**NCU07523 1,3-beta glucanase, Neurospora crassa**

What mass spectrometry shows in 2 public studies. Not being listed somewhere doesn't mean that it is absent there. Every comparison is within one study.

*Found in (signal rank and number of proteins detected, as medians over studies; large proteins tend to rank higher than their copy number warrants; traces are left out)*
- conidia | #470 of 3600 (1 study)
- mycelium | #1300 of 3600 (1 study)
- cultured cells | #1600 of 3600 (1 study)